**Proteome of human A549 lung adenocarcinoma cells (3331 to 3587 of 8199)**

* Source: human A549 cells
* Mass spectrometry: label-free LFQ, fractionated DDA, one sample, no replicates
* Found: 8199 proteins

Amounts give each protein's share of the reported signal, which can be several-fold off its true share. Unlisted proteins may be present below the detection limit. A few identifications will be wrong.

* GMDS, GDP-mannose 4,6 dehydratase; 24 ppm
* SRPK2, SRSF protein kinase 2; 24 ppm
* PRAG1, Inactive tyrosine-protein kinase PRAG1; 24 ppm
* HMG20A, High mobility group protein 20A; 24 ppm
* CWC27, Spliceosome-associated protein CWC27 homolog; 24 ppm
* UBA5, Ubiquitin-like modifier-activating enzyme 5; 24 ppm
* FOXK1, Forkhead box protein K1; 24 ppm
* SNAP29, Synaptosomal-associated protein 29; 24 ppm
* NBEA, Neurobeachin; 24 ppm
* SNAPIN, SNARE-associated protein Snapin; 24 ppm
* HDDC3, Guanosine-3',5'-bis(diphosphate) 3'-pyrophosphohydrolase MESH1; 24 ppm
* CENPV, Centromere protein V; 24 ppm
* YIF1B, Protein YIF1B; 24 ppm
* ATP6V1F, V-type proton ATPase subunit F; 24 ppm
* MECP2, Methyl-CpG-binding protein 2; 24 ppm
* FMNL2, Formin-like protein 2; 24 ppm
* CAMSAP2, Calmodulin-regulated spectrin-associated protein 2; 24 ppm
* AIDA, Axin interactor, dorsalization-associated protein; 24 ppm
* HSF1, Heat shock factor protein 1; 24 ppm
* ADAM9, Disintegrin and metalloproteinase domain-containing protein 9; 24 ppm
* PLCH1, 1-phosphatidylinositol 4,5-bisphosphate phosphodiesterase eta-1; 24 ppm
* EHMT1, Histone-lysine N-methyltransferase EHMT1; 24 ppm
* DUS2, tRNA-dihydrouridine(20) synthase [NAD(P)+]-like; 24 ppm
* HDHD3, Haloacid dehalogenase-like hydrolase domain-containing protein 3; 24 ppm
* XRN1, 5'-3' exoribonuclease 1; 24 ppm
* PKP2, Plakophilin-2; 24 ppm
* ATP6V0D1, V-type proton ATPase subunit d 1; 24 ppm
* MEAK7, MTOR-associated protein MEAK7; 24 ppm
* RB1, Retinoblastoma-associated protein; 24 ppm
* ERLEC1, Endoplasmic reticulum lectin 1; 24 ppm
* MAN2B1, Lysosomal alpha-mannosidase; 24 ppm
* MRPL57, Large ribosomal subunit protein mL63; 24 ppm
* XIAP, E3 ubiquitin-protein ligase XIAP; 24 ppm
* CMTR1, Cap-specific mRNA (nucleoside-2'-O-)-methyltransferase 1; 24 ppm
* EHHADH, Peroxisomal bifunctional enzyme; 24 ppm
* PPP1R21, Protein phosphatase 1 regulatory subunit 21; 24 ppm
* NAA35, N-alpha-acetyltransferase 35, NatC auxiliary subunit; 24 ppm
* GPAA1, GPI-anchor transamidase component GPAA1; 24 ppm
* ZMYM4, Zinc finger MYM-type protein 4; 24 ppm
* SERF2, Small EDRK-rich factor 2; 24 ppm
* EXOC6B, Exocyst complex component 6B; 24 ppm
* RAB9A, Ras-related protein Rab-9A; 24 ppm
* STAT6, Signal transducer and activator of transcription 6; 24 ppm
* CCNT1, Cyclin-T1; 24 ppm
* ITGA5, Integrin alpha-5; 24 ppm
* ACSS2, Acetyl-coenzyme A synthetase, cytoplasmic; 24 ppm
* GLA, Alpha-galactosidase A; 24 ppm
* BCAR1, Breast cancer anti-estrogen resistance protein 1; 24 ppm
* UBE2V2, Ubiquitin-conjugating enzyme E2 variant 2; 24 ppm
* EPHB2, Ephrin type-B receptor 2; 24 ppm
* SPTLC2, Serine palmitoyltransferase 2; 24 ppm
* SRP19, Signal recognition particle 19 kDa protein; 24 ppm
* ORC4, Origin recognition complex subunit 4; 24 ppm
* SUPT4H1, Transcription elongation factor SPT4; 24 ppm
* VPS36, Vacuolar protein-sorting-associated protein 36; 24 ppm
* NES, Nestin; 23 ppm
* PRRC1, Protein PRRC1; 23 ppm
* GABPA, GA-binding protein alpha chain; 23 ppm
* TOR1A, Torsin-1A; 23 ppm
* NOL8, Nucleolar protein 8; 23 ppm
* BAHCC1, BAH and coiled-coil domain-containing protein 1; 23 ppm
* STEAP3, Metalloreductase STEAP3; 23 ppm
* RBM19, Probable RNA-binding protein 19; 23 ppm
* THNSL1, Threonine synthase-like 1; 23 ppm
* MYO10, Unconventional myosin-X; 23 ppm
* VIRMA, Protein virilizer homolog; 23 ppm
* KIAA1671, Uncharacterized protein KIAA1671; 23 ppm
* BCS1L, Mitochondrial chaperone BCS1; 23 ppm
* PLEKHA5, Pleckstrin homology domain-containing family A member 5; 23 ppm
* PRXL2A, Peroxiredoxin-like 2A; 23 ppm
* ZC3H7A, Zinc finger CCCH domain-containing protein 7A; 23 ppm
* SLC38A10, Solute carrier family 38 member 10; 23 ppm
* HAUS6, HAUS augmin-like complex subunit 6; 23 ppm
* C11orf98, Uncharacterized protein C11orf98; 23 ppm
* TBC1D23, TBC1 domain family member 23; 23 ppm
* ALAD, Delta-aminolevulinic acid dehydratase; 23 ppm
* BAIAP2, BAR/IMD domain-containing adapter protein 2; 23 ppm
* RBM22, Pre-mRNA-splicing factor RBM22; 23 ppm
* NCBP2, Nuclear cap-binding protein subunit 2; 23 ppm
* SNX17, Sorting nexin-17; 23 ppm
* BOLA1, BolA-like protein 1; 23 ppm
* SLC35A4, SLC35A4 upstream open reading frame protein; 23 ppm
* SYNRG, Synergin gamma; 23 ppm
* PDLIM2, PDZ and LIM domain protein 2; 23 ppm
* IL17RA, Interleukin-17 receptor A; 23 ppm
* CHMP7, Charged multivesicular body protein 7; 23 ppm
* SNX8, Sorting nexin-8; 23 ppm
* CCDC50, Coiled-coil domain-containing protein 50; 23 ppm
* SMG8, Nonsense-mediated mRNA decay factor SMG8; 23 ppm
* TTC27, Tetratricopeptide repeat protein 27; 23 ppm
* UBR2, E3 ubiquitin-protein ligase UBR2; 23 ppm
* JUNB, Transcription factor JunB; 23 ppm
* DCTD, Deoxycytidylate deaminase; 23 ppm
* PRKAB1, 5'-AMP-activated protein kinase subunit beta-1; 23 ppm
* WDR26, WD repeat-containing protein 26; 23 ppm
* HSPA1L, Heat shock 70 kDa protein 1-like; 23 ppm
* PKP4, Plakophilin-4; 23 ppm
* DENND10/DENND10P1, DENN domain-containing protein 10; 23 ppm
* DCXR, L-xylulose reductase; 23 ppm
* AAR2, Protein AAR2 homolog; 23 ppm
* INTS4, Integrator complex subunit 4; 23 ppm
* POLR2I, DNA-directed RNA polymerase II subunit RPB9; 23 ppm
* ARHGEF28, Rho guanine nucleotide exchange factor 28; 23 ppm
* SASH1, SAM and SH3 domain-containing protein 1; 23 ppm
* HRAS, GTPase HRas; 23 ppm
* GINS3, DNA replication complex GINS protein PSF3; 23 ppm
* OSBPL11, Oxysterol-binding protein-related protein 11; 23 ppm
* GTF2B, Transcription initiation factor IIB; 23 ppm
* SAAL1, Protein SAAL1; 23 ppm
* EMC3, ER membrane protein complex subunit 3; 23 ppm
* UBP1, Upstream-binding protein 1; 23 ppm
* PDCD2L, Programmed cell death protein 2-like; 23 ppm
* AK6, Adenylate kinase isoenzyme 6; 23 ppm
* UBE2A, Ubiquitin-conjugating enzyme E2 A; 23 ppm
* CHCHD6, MICOS complex subunit MIC25; 23 ppm
* FBLIM1, Filamin-binding LIM protein 1; 23 ppm
* TRAPPC4, Trafficking protein particle complex subunit 4; 23 ppm
* SERPINE2; 23 ppm
* PPIL2, RING-type E3 ubiquitin-protein ligase PPIL2; 23 ppm
* RABGGTB, Geranylgeranyl transferase type-2 subunit beta; 22 ppm
* RHOF, Rho-related GTP-binding protein RhoF; 22 ppm
* RABIF, Guanine nucleotide exchange factor MSS4; 22 ppm
* FRYL, Protein furry homolog-like; 22 ppm
* OCLN, Occludin; 22 ppm
* PCNT, Pericentrin; 22 ppm
* ABLIM1; 22 ppm
* TSEN34, tRNA-splicing endonuclease subunit Sen34; 22 ppm
* BAG5, BAG family molecular chaperone regulator 5; 22 ppm
* GINS1, DNA replication complex GINS protein PSF1; 22 ppm
* MRPL18, Large ribosomal subunit protein uL18m; 22 ppm
* CUTA, Protein CutA; 22 ppm
* THEM6, Protein THEM6; 22 ppm
* PREPL, Prolyl endopeptidase-like; 22 ppm
* CSNK1G3, Casein kinase I isoform gamma-3; 22 ppm
* RMC1, Regulator of MON1-CCZ1 complex; 22 ppm
* PEX14, Peroxisomal membrane protein PEX14; 22 ppm
* TMEM41B, Transmembrane protein 41B; 22 ppm
* INTS6, Integrator complex subunit 6; 22 ppm
* TTI1, TELO2-interacting protein 1 homolog; 22 ppm
* PCF11, Pre-mRNA cleavage complex 2 protein Pcf11; 22 ppm
* RPS6KB1, Ribosomal protein S6 kinase beta-1; 22 ppm
* IVD, Isovaleryl-CoA dehydrogenase, mitochondrial; 22 ppm
* LAMTOR3, Ragulator complex protein LAMTOR3; 22 ppm
* CDC40, Pre-mRNA-processing factor 17; 22 ppm
* VPS26B, Vacuolar protein sorting-associated protein 26B; 22 ppm
* DCUN1D5, DCN1-like protein 5; 22 ppm
* MT-CO3, Cytochrome c oxidase subunit 3; 22 ppm
* COQ5, 2-methoxy-6-polyprenyl-1,4-benzoquinol methylase, mitochondrial; 22 ppm
* QSER1, Glutamine and serine-rich protein 1; 22 ppm
* HLA-C, HLA class I histocompatibility antigen, C alpha chain; 22 ppm
* RLIG1, RNA ligase 1; 22 ppm
* NDUFB7, NADH dehydrogenase [ubiquinone] 1 beta subcomplex subunit 7; 22 ppm
* PCID2, PCI domain-containing protein 2; 22 ppm
* TRMT5, tRNA (guanine(37)-N(1))-methyltransferase; 22 ppm
* VPS51, Vacuolar protein sorting-associated protein 51 homolog; 22 ppm
* MICU2, Calcium uptake protein 2, mitochondrial; 22 ppm
* DDX28, Probable ATP-dependent RNA helicase DDX28; 22 ppm
* HPF1, Histone PARylation factor 1; 22 ppm
* LBH, Protein LBH; 22 ppm
* FRG1, Protein FRG1; 22 ppm
* PRC1, Protein regulator of cytokinesis 1; 22 ppm
* K4EN11, GAPDH; 22 ppm
* PPIG, Peptidyl-prolyl cis-trans isomerase G; 22 ppm
* CNPY3, Protein canopy homolog 3; 22 ppm
* PLEKHG3, Pleckstrin homology domain-containing family G member 3; 22 ppm
* STK38, Serine/threonine-protein kinase 38; 22 ppm
* EXOC6, Exocyst complex component 6; 22 ppm
* BUD23, 18S rRNA (guanine-N(7))-methyltransferase; 22 ppm
* PRCP, Lysosomal Pro-X carboxypeptidase; 22 ppm
* MBD2, Methyl-CpG-binding domain protein 2; 22 ppm
* FKBP11, Peptidyl-prolyl cis-trans isomerase FKBP11; 22 ppm
* UPF2, Regulator of nonsense transcripts 2; 22 ppm
* MRPL43, Large ribosomal subunit protein mL43; 22 ppm
* SCO2, Protein SCO2 homolog, mitochondrial; 22 ppm
* SSH3, Protein phosphatase Slingshot homolog 3; 22 ppm
* BAZ2A, Bromodomain adjacent to zinc finger domain protein 2A; 22 ppm
* GNAI1, Guanine nucleotide-binding protein G(i) subunit alpha-1; 22 ppm
* COG1, Conserved oligomeric Golgi complex subunit 1; 22 ppm
* TXLNG, Gamma-taxilin; 22 ppm
* NAPG, Gamma-soluble NSF attachment protein; 22 ppm
* SMAP1, Stromal membrane-associated protein 1; 22 ppm
* CLGN, Calmegin; 22 ppm
* KYAT3, Kynurenine--oxoglutarate transaminase 3; 22 ppm
* TIMMDC1, Complex I assembly factor TIMMDC1, mitochondrial; 22 ppm
* VPS18, Vacuolar protein sorting-associated protein 18 homolog; 22 ppm
* TBC1D10B, TBC1 domain family member 10B; 22 ppm
* LSM6, U6 snRNA-associated Sm-like protein LSm6; 22 ppm
* ORC3, Origin recognition complex subunit 3; 22 ppm
* ATG5, Autophagy protein 5; 22 ppm
* HEATR5A, HEAT repeat-containing protein 5A; 22 ppm
* USP19, Ubiquitin carboxyl-terminal hydrolase; 22 ppm
* SSR3, Translocon-associated protein subunit gamma; 22 ppm
* HDAC6, Protein deacetylase HDAC6; 22 ppm
* HAX1, HCLS1-associated protein X-1; 22 ppm
* ZC3HAV1L, Zinc finger CCCH-type antiviral protein 1-like; 22 ppm
* ZNF787, Zinc finger protein 787; 22 ppm
* STK10, Serine/threonine-protein kinase 10; 22 ppm
* GPATCH4, G patch domain-containing protein 4; 22 ppm
* URI1, Unconventional prefoldin RPB5 interactor 1; 22 ppm
* CSRP2, Cysteine and glycine-rich protein 2; 22 ppm
* NMRAL1, NmrA-like family domain-containing protein 1; 22 ppm
* MCM3AP, Germinal-center associated nuclear protein; 21 ppm
* TGFBI, Transforming growth factor-beta-induced protein ig-h3; 21 ppm
* TGOLN2, Trans-Golgi network integral membrane protein 2; 21 ppm
* ZMYM3, Zinc finger MYM-type protein 3; 21 ppm
* TIMM8B, Mitochondrial import inner membrane translocase subunit Tim8 B; 21 ppm
* MAN1B1, Endoplasmic reticulum mannosyl-oligosaccharide 1,2-alpha-mannosidase; 21 ppm
* HEL-176, Epididymis luminal protein 176; 21 ppm
* PML, Protein PML; 21 ppm
* CDKN2AIP, CDKN2A-interacting protein; 21 ppm
* BCL2L1, Bcl-2-like protein 1; 21 ppm
* CCZ1/CCZ1B, Vacuolar fusion protein CCZ1 homolog; 21 ppm
* PTPN9, Tyrosine-protein phosphatase non-receptor type 9; 21 ppm
* TCIRG1, V-type proton ATPase 116 kDa subunit a 3; 21 ppm
* FNBP4, Formin-binding protein 4; 21 ppm
* SARS2, Serine--tRNA ligase, mitochondrial; 21 ppm
* UBXN7, UBX domain-containing protein 7; 21 ppm
* FMNL1, Formin-like protein 1; 21 ppm
* FAR1, Fatty acyl-CoA reductase 1; 21 ppm
* MYD88, Myeloid differentiation primary response protein MyD88; 21 ppm
* PHACTR4, Phosphatase and actin regulator 4; 21 ppm
* MPG, DNA-3-methyladenine glycosylase; 21 ppm
* FHIP2A, FHF complex subunit HOOK interacting protein 2A; 21 ppm
* LANCL2, LanC-like protein 2; 21 ppm
* SCML2, Sex comb on midleg-like protein 2; 21 ppm
* GGCX, Vitamin K-dependent gamma-carboxylase; 21 ppm
* COMMD10, COMM domain-containing protein 10; 21 ppm
* RAB5A, Ras-related protein Rab-5A; 21 ppm
* FAM98C, Protein FAM98C; 21 ppm
* RBM6, RNA-binding protein 6; 21 ppm
* CCDC178, Coiled-coil domain-containing protein 178; 21 ppm
* CAMSAP1, Calmodulin-regulated spectrin-associated protein 1; 21 ppm
* SF3B4, Splicing factor 3B subunit 4; 21 ppm
* DLG5, Disks large homolog 5; 21 ppm
* ERCC2, General transcription and DNA repair factor IIH helicase subunit XPD; 21 ppm
* WASH3P/WASH2P/WASHC1, Putative WAS protein family homolog 3; 21 ppm
* RGS10, Regulator of G-protein signaling 10; 21 ppm
* PPP1R2, PPP1R2 protein; 21 ppm
* UBL4A, Ubiquitin-like protein 4A; 21 ppm
* SHCBP1, SHC SH2 domain-binding protein 1; 21 ppm
* SLC38A2, Sodium-coupled neutral amino acid symporter 2; 21 ppm
* TMF1, TATA element modulatory factor; 21 ppm
* RETREG3, Reticulophagy regulator 3; 21 ppm
* DAGLB, Diacylglycerol lipase-beta; 21 ppm
* RASA1, Ras GTPase-activating protein 1; 21 ppm
* COMMD3-BMI1, Polycomb complex protein BMI-1; 21 ppm
* PTPRM, Receptor-type tyrosine-protein phosphatase mu; 21 ppm
* UBE2R2, Ubiquitin-conjugating enzyme E2 R2; 21 ppm
* POM121C, Nuclear envelope pore membrane protein POM 121C; 21 ppm
* NOL7, U3 small nucleolar RNA-associated protein NOL7; 21 ppm
* REXO4, RNA exonuclease 4; 21 ppm
* RBFOX2/RBFOX1, RNA binding protein fox-1 homolog 2; 21 ppm
* DCTN6, Dynactin subunit 6; 21 ppm
* COMMD8, COMM domain-containing protein 8; 21 ppm
* MRPL1, Large ribosomal subunit protein uL1m; 21 ppm
* DUS3L, tRNA-dihydrouridine(47) synthase [NAD(P)(+)]-like; 21 ppm
* PDPK1/PDPK2P, 3-phosphoinositide-dependent protein kinase 1; 21 ppm